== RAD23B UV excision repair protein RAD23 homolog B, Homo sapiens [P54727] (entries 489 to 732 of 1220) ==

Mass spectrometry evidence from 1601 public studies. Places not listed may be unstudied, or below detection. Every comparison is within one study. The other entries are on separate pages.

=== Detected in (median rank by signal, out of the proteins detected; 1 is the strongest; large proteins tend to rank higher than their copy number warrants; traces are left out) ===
lymph node  rank 510 of 2000 (1 study)
A549-ACE2 cells (Homo sapiens with Severe acute respiratory syndrome coronavirus 2)  rank 860 of 5700 (3 studies, 610 to 1200)
T-REx-293 cells  rank 960 of 7100 (2 studies, 770 to 1100)
MRC-5 cells  rank 680 of 3500 (3 studies, 420 to 680)
HMC3 cells  rank 1000 of 8100 (2 studies, 650 to 1400)
AMO-1 cells  rank 720 of 3900 (2 studies, 580 to 850)
Kasumi-1 cells  rank 760 of 4500 (3 studies, 390 to 1000)
vestibular schwannoma  rank 260 of 530 (1 study)
NCI-H838 cells  rank 640 of 3100 (1 study)
iPSC-derived cardiac cells  rank 950 of 6800 (1 study)
H1792 cells  rank 620 of 2900 (1 study)
RPTEC/TERT1 cells  rank 660 of 3300 (2 studies, 490 to 830)
BxPC-3 cells  rank 660 of 3300 (3 studies, 350 to 670)
THP-1 cells (Homo sapiens with Mycobacterium marinum)  rank 640 of 3100 (1 study)
Calu-3 cells  rank 1000 of 7400 (2 studies, 630 to 1400)
entorhinal cortex  rank 800 of 4800 (1 study)
CCRF-CEM cells  rank 700 of 3600 (1 study)
C1R cells  rank 550 of 2200 (1 study)
LP-1 cells  rank 1000 of 8100 (1 study)
iPSC-derived podocytes  rank 680 of 3400 (1 study)
Caki-2 cells  rank 660 of 3300 (1 study)
pancreatic stroma  rank 520 of 2000 (1 study)
cytotrophoblast progenitor cells  rank 630 of 2900 (1 study)
U937 cells  rank 860 of 5400 (6 studies, 690 to 1000)
N/TERT keratinocytes  rank 810 of 4700 (1 study)
urinary bladder  rank 800 of 4600 (1 study)
BT-549 cells  rank 900 of 5900 (4 studies, 670 to 1200)
esophagus  rank 690 of 3400 (5 studies, 370 to 1200)
skin  rank 580 of 2400 (14 studies, middle half 350 to 620)
urothelial cells  rank 1000 of 7500 (1 study)
limbal epithelial stem cells  rank 760 of 4100 (1 study)
ACHN cells  rank 690 of 3400 (1 study)
chorionic villi  rank 400 of 1100 (2 studies, 340 to 460)
PC-3 and PC-3M cells  rank 610 of 2600 (1 study)
vertebra  rank 900 of 5700 (1 study)
intestine  rank 580 of 2400 (2 studies, 440 to 710)
SW1710 cells  rank 600 of 2500 (1 study)
embryonic stem cells  rank 1000 of 7100 (6 studies, 480 to 2200)
OVSAHO cells  rank 840 of 5000 (1 study)
LNCaP-abl cells  rank 520 of 1900 (1 study)
adrenal gland  rank 950 of 6300 (3 studies, 700 to 3100)
bronchoalveolar lavage fluid  rank 510 of 1800 (3 studies, 340 to 670)
LGG275 astrocytoma cells  rank 870 of 5300 (1 study)
bone marrow leukemic blasts  rank 560 of 2200 (1 study)
kidney tubulointerstitium  rank 990 of 6800 (1 study)
prostate  rank 610 of 2500 (3 studies, 360 to 820)
primary hepatocytes  rank 840 of 4900 (3 studies, 680 to 1600)
A549 cells (Homo sapiens with Influenza A virus)  rank 1000 of 7100 (4 studies, 560 to 1100)
MDA-MB-468 cells  rank 910 of 5600 (5 studies, 690 to 2000)
iris  rank 640 of 2800 (1 study)
colon organoids  rank 700 of 3300 (3 studies, 520 to 760)
SF188 cells  rank 640 of 2800 (1 study)
CD34+ bone marrow cells  rank 780 of 4100 (1 study)
bone marrow mesenchymal progenitor cells  rank 720 of 3500 (1 study)
blood neutrophils  rank 750 of 3800 (9 studies, middle half 720 to 1000)
ME-1 cells  rank 930 of 5800 (1 study)
HFF-1 cells (Homo sapiens with Monkeypox virus)  rank 670 of 3000 (1 study)
infrarenal aorta  rank 590 of 2300 (1 study)
right ventricle myocardium  rank 630 of 2600 (1 study)
ovary  rank 740 of 3600 (2 studies, 710 to 760)
metastatic pancreatic ductal adenocarcinoma tumor  rank 1000 of 7000 (1 study)
brainstem organoids  rank 680 of 3000 (1 study)
T2 cells  rank 850 of 4700 (1 study)
paraganglioma  rank 730 of 3500 (1 study)
SKM-1 cells  rank 960 of 6000 (1 study)
A549-hACE2 cells  rank 1000 of 6700 (1 study)
TEX cells  rank 1000 of 6800 (1 study)
NCM460 cells  rank 460 of 1300 (1 study)
embryoid bodies  rank 1100 of 7200 (1 study)
iPSC-derived midbrain progenitor cells  rank 1000 of 6700 (1 study)
iPSC-derived macrophages  rank 840 of 4500 (4 studies, 620 to 1600)
stem cell-derived cerebral organoids  rank 930 of 5600 (1 study)
differentiated neural progenitor cells  rank 960 of 5900 (1 study)
HCC827 cells  rank 840 of 4500 (2 studies, 410 to 1300)
A549-hACE2 cells (Homo sapiens with Severe acute respiratory syndrome coronavirus 2)  rank 1000 of 6700 (1 study)
A375R cells  rank 940 of 5600 (1 study)
low-density neutrophils  rank 720 of 3200 (1 study)
differentiated SH-SY5Y cells  rank 460 of 1300 (1 study)
esophageal epithelium  rank 630 of 2500 (1 study)
H4 cells  rank 900 of 5100 (1 study)
SUIT-2.028 cells  rank 530 of 1700 (1 study)
kidney tubular epithelial cells  rank 1200 of 9200 (1 study)
leukocytes  rank 380 of 880 (1 study)
CD8+ T cells  rank 620 of 2400 (4 studies, 540 to 880)
pancreatic tumor epithelium  rank 720 of 3200 (1 study)
rectal cancer  rank 800 of 4000 (1 study)
glioblastoma  rank 760 of 3600 (7 studies, 480 to 1400)
mammary xenograft tumor (Homo sapiens with Mus musculus)  rank 1100 of 8100 (1 study)
cortical neurons  rank 590 of 2200 (1 study)
iPSC-derived endothelial cells  rank 1000 of 6700 (1 study)
tumor-associated macrophages  rank 870 of 4700 (2 studies, 550 to 1200)
iPSC-derived neural cells  rank 1200 of 8300 (1 study)
CD4+ T cells  rank 920 of 5200 (4 studies, 570 to 1500)
UM-UC-3 cells  rank 830 of 4100 (2 studies, 650 to 1000)
epithelial cells  rank 690 of 2900 (1 study)
nasal epithelium ALI culture  rank 840 of 4300 (1 study)
HFFF-TERT fibroblasts (Homo sapiens with human cytomegalovirus)  rank 980 of 5800 (1 study)
perirhinal cortex  rank 900 of 4900 (1 study)
cardiac organoids  rank 940 of 5200 (2 studies, 820 to 1100)
urothelial cells (Homo sapiens with BK polyomavirus)  rank 1100 of 7500 (1 study)
nasal epithelium ALI culture (Homo sapiens with Severe acute respiratory syndrome coronavirus 2)  rank 860 of 4300 (1 study)
bronchial epithelial cells  rank 790 of 3700 (3 studies, 460 to 1000)
HEK293 Flp-In cells  rank 1200 of 8400 (1 study)
kidney tubules  rank 920 of 5000 (1 study)
fibroblastic foci  rank 590 of 2000 (2 studies, 480 to 690)
activated CD4+ T cells  rank 770 of 3400 (1 study)
iPSC-derived astrocytes (Homo sapiens with JC polyomavirus)  rank 1100 of 7600 (1 study)
naive T cells  rank 960 of 5400 (1 study)
anus  rank 660 of 2600 (1 study)
NLF cells  rank 780 of 3600 (1 study)
thymus  rank 730 of 3100 (1 study)
red blood cells  rank 370 of 800 (4 studies, 280 to 410)
left ventricle myocardium  rank 680 of 2700 (3 studies, 490 to 1300)
left atrium  rank 960 of 5300 (1 study)
blood platelets  rank 670 of 2600 (4 studies, 450 to 970)
skeletal muscle organoids  rank 400 of 920 (1 study)
OMM2.5 cells  rank 760 of 3400 (1 study)
monocyte-derived macrophages  rank 870 of 4300 (9 studies, middle half 750 to 940)
carotid atherosclerotic plaque  rank 730 of 3000 (2 studies, 590 to 870)
breast  rank 630 of 2300 (6 studies, 410 to 860)
craniopharyngioma  rank 800 of 3600 (1 study)
RERF-LC-KJ cells  rank 760 of 3300 (1 study)
right atrium  rank 970 of 5200 (2 studies, 920 to 1000)
OCI-AML3 cells  rank 880 of 4300 (3 studies, 670 to 1000)
ChiPS4 cells  rank 830 of 3900 (1 study)
LN-229 cells  rank 590 of 2000 (2 studies, 170 to 1000)
mitral valve  rank 730 of 3000 (1 study)
BT12 cells  rank 650 of 2400 (1 study)
P12-ICHIKAWA cells  rank 780 of 3300 (1 study)
naive pluripotent stem cells  rank 880 of 4300 (1 study)
motor cortex  rank 750 of 3000 (1 study)
tonsil  rank 810 of 3600 (2 studies, 580 to 1000)
VL-17A cells  rank 1100 of 6100 (1 study)
brain  rank 930 of 4700 (5 studies, 780 to 1000)
HepaRG cells  rank 640 of 2200 (3 studies, 560 to 780)
cortical plate  rank 690 of 2600 (1 study)
high-grade glioma  rank 800 of 3500 (2 studies, 710 to 900)
left ventricle  rank 970 of 5000 (5 studies, 760 to 1100)
MD55A3 cells  rank 1200 of 7700 (1 study)
3D intestinal model  rank 450 of 1100 (1 study)
ALL-SIL cells  rank 790 of 3300 (1 study)
NCI-H2030 cells  rank 1000 of 5600 (2 studies, 560 to 1500)
alveolar type 2 epithelial cells  rank 710 of 2600 (1 study)
trophectoderm stem cells  rank 760 of 3000 (1 study)
HaCaT cells (Homo sapiens with Human alphaherpesvirus 1)  rank 1100 of 5800 (1 study)
induced regulatory T cells  rank 820 of 3500 (1 study)
circulating osteoprogenitor cells  rank 750 of 2900 (1 study)
hepatocyte spheroids  rank 790 of 3200 (3 studies, 590 to 1200)
MO3.13 cells  rank 710 of 2600 (2 studies, 550 to 870)
THP-1 cells  rank 940 of 4400 (19 studies, middle half 590 to 1200)
ABC-1 cells  rank 810 of 3300 (1 study)
cervical squamous cell carcinoma cells  rank 1100 of 6300 (1 study)
PEO1 cells  rank 1100 of 6300 (1 study)
CFPAC-1 cells  rank 670 of 2200 (2 studies, 660 to 680)
peripheral nerve  rank 300 of 450 (1 study)
liver microtissues  rank 520 of 1300 (1 study)
C-28/I2 cells  rank 890 of 3800 (1 study)
MEL202 R625G-DEG cells  rank 1300 of 7900 (1 study)
soleus muscle  rank 980 of 4700 (2 studies, 810 to 1200)
BPH1 cells  rank 570 of 1600 (1 study)
trigeminal ganglion  rank 690 of 2300 (1 study)
glomerulus  rank 620 of 1800 (5 studies, 510 to 840)
PSN1 cells  rank 1400 of 8900 (1 study)
C3A cells  rank 850 of 3400 (1 study)
MDA-MB-415 cells  rank 920 of 4000 (1 study)
HBLAK cells  rank 720 of 2400 (1 study)
peripheral blood leukocytes  rank 930 of 4100 (1 study)
OCI cells  rank 780 of 2900 (1 study)
placenta barrier model  rank 1200 of 7000 (1 study)
lymphoblastoid cells  rank 880 of 3600 (2 studies, 700 to 1100)
patient-derived tumoroids  rank 1200 of 6600 (1 study)
skull  rank 960 of 4200 (2 studies, 800 to 1100)
mural thrombus  rank 620 of 1700 (1 study)
iPSC-derived microglia  rank 1000 of 4800 (4 studies, 920 to 2400)
THP-1 macrophages (Homo sapiens with Vaccinia virus)  rank 1300 of 7200 (1 study)
NCH82 cells  rank 760 of 2600 (1 study)
amniotic fluid cells  rank 630 of 1800 (3 studies, 540 to 1200)
embryo  rank 520 of 1200 (1 study)
UPMD2 cells  rank 840 of 3200 (1 study)
bone marrow reticulocytes  rank 630 of 1700 (1 study)
pancreatic tumor stroma  rank 660 of 1900 (1 study)
bladder cancer cell lines  rank 1100 of 4900 (1 study)
cerebral cortex  rank 1100 of 5500 (5 studies, 640 to 2600)
endometrial stromal cells  rank 540 of 1300 (1 study)
testis  rank 940 of 3900 (2 studies, 680 to 1200)
meningioma  rank 610 of 1600 (2 studies, 570 to 640)
fibroblasts (Homo sapiens with Human betaherpesvirus 5)  rank 1300 of 6900 (1 study)
skeletal muscle  rank 710 of 2100 (16 studies, middle half 540 to 890)
NCI-H929 cells  rank 1400 of 8500 (1 study)
myotubes  rank 770 of 2500 (3 studies, 330 to 980)
blood plasma  rank 420 of 750 (2 studies, 170 to 660)
NB4 cells  rank 1100 of 4900 (2 studies, 650 to 1500)
adipocytes  rank 940 of 3700 (2 studies, 930 to 940)
frontal cortex  rank 930 of 3700 (5 studies, 550 to 1800)
gastric tumor tissue  rank 590 of 1500 (1 study)
pancreas  rank 920 of 3600 (6 studies, 640 to 1300)
midbrain organoids  rank 1000 of 4400 (2 studies, 320 to 1700)
fibroblasts (Homo sapiens with human cytomegalovirus)  rank 1300 of 6600 (1 study)
AsPC-1 cells  rank 980 of 4000 (3 studies, 630 to 1100)
OMM2.3 cells  rank 890 of 3300 (1 study)
HepAD38 cells  rank 1000 of 4400 (1 study)
substantia nigra  rank 1100 of 4800 (3 studies, 960 to 1500)
heart  rank 830 of 2800 (5 studies, 680 to 1700)
bone marrow plasma cells  rank 1100 of 4900 (2 studies, 860 to 1400)
blood  rank 490 of 950 (1 study)
bile duct  rank 830 of 2800 (2 studies, 490 to 1200)
cerebellum  rank 970 of 3700 (5 studies, 720 to 1600)
kidney  rank 880 of 3100 (8 studies, middle half 770 to 1100)
UPMM3 cells  rank 900 of 3200 (1 study)
urothelial tumor cells  rank 970 of 3700 (1 study)
vagina (microbial community with Homo sapiens)  rank 360 of 520 (1 study)
dentate gyrus  rank 1100 of 4900 (1 study)
NCI-H660 cells  rank 1600 of 9500 (1 study)
acute myeloid leukemia cells  rank 1000 of 4300 (1 study)
HEK293T cells (Homo sapiens with Severe acute respiratory syndrome coronavirus 2)  rank 1200 of 5200 (1 study)
cardiac microtissue  rank 920 of 3300 (1 study)
maternal-fetal contact region  rank 560 of 1200 (1 study)
coronary artery  rank 480 of 880 (1 study)
premotor cortex  rank 980 of 3700 (1 study)
RT-112 cells  rank 820 of 2600 (2 studies, 660 to 980)
1BR3-hTERT cells  rank 1400 of 7400 (1 study)
gastric tumor tissue immune cells  rank 660 of 1600 (1 study)
lung microvascular endothelial cells  rank 1100 of 4600 (1 study)
A673 cells  rank 1300 of 5900 (2 studies, 1200 to 1300)
Hs 578T cells  rank 1200 of 5600 (2 studies, 1100 to 1400)
cardiac fibroblasts  rank 930 of 3200 (2 studies, 340 to 1500)
occipital cortex  rank 1000 of 3800 (1 study)
anterior lens capsule  rank 1200 of 5500 (1 study)
placental villi (Homo sapiens with Zika virus)  rank 940 of 3200 (1 study)
thoracic aorta  rank 1400 of 6800 (1 study)
internal thoracic artery endothelial cells  rank 920 of 3000 (1 study)
AML blasts  rank 1200 of 5000 (1 study)
HSB-2 cells  rank 970 of 3300 (1 study)
dorsolateral prefrontal cortex  rank 900 of 2800 (1 study)
TIG-3 cells  rank 1400 of 6700 (1 study)
endometrial organoids  rank 550 of 1100 (1 study)
iPSC-derived neurons  rank 1400 of 6600 (5 studies, 500 to 2300)
MEG-01 cells  rank 1400 of 7300 (2 studies, 1000 to 1900)
glioma stem cells  rank 1400 of 7000 (3 studies, 940 to 1600)
RC-K8 cells  rank 1500 of 7800 (1 study)
Caki-1 cells  rank 800 of 2200 (3 studies, 520 to 810)
sweat  rank 520 of 920 (2 studies, 510 to 520)
QH cells  rank 1000 of 3500 (1 study)
iPSC-derived cortical neurons  rank 1300 of 5500 (2 studies, 450 to 2100)